NARS1 Asparagine--tRNA ligase, cytoplasmic, Sus scrofa [F1S1X3]

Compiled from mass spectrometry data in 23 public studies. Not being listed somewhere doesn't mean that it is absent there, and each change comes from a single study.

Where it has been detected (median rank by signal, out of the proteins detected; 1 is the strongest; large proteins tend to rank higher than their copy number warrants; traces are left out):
• pancreas [no. 370 of 6500 (2 studies, 360 to 370)]
• endometrium [no. 430 of 5100 (1 study)]
• anterior pituitary cells [no. 550 of 6400 (1 study)]
• pancreatic ductal organoids [no. 640 of 8300 (1 study)]
• pituitary gland [no. 620 of 6400 (1 study)]
• liver [no. 740 of 5600 (1 study)]
• IPEC-J2 cells (Sus scrofa with Salmonella enterica) [no. 490 of 2100 (1 study)]
• IPEC-J2 cells [no. 510 of 2000 (1 study)]
• jejunum (Sus scrofa domesticus with Porcine epidemic diarrhea virus) [no. 420 of 1300 (1 study)]
• caudate nucleus [no. 1000 of 5100 (1 study)]
• jejunum [no. 530 of 1300 (1 study)]
• lung [no. 1000 of 4200 (2 studies, 890 to 1100)]
• lung lower lobe [no. 980 of 3200 (1 study)]
• artery [no. 800 of 2100 (1 study)]
• lung upper lobe [no. 940 of 2900 (1 study)]
• small intestine submucosa [no. 640 of 1300 (1 study)]
• breast [no. 830 of 2200 (1 study)]
• cerebral cortex [no. 1300 of 4600 (1 study)]
• skeletal muscle [no. 1100 of 3000 (1 study)]
• longissimus dorsi muscle [no. 1400 of 5100 (1 study)]
• airway leukocytes [no. 990 of 2400 (1 study)]
• kidney [no. 1300 of 3300 (1 study)]
• lung [no. 1500 of 4600 (1 study)]
• fermented sausage (Sus scrofa with Lactococcus lactis) [no. 1000 of 1900 (1 study)]
• granulosa cells [no. 1400 of 3100 (1 study)]
• heart left ventricle [no. 2100 of 3500 (1 study)]

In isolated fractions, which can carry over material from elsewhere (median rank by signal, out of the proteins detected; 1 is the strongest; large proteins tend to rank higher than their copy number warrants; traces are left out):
• gastric parietal cells, tubulovesicles [no. 500 of 2400 (1 study)]
• gastric parietal cells, stimulation-associated vesicles [no. 670 of 2400 (1 study)]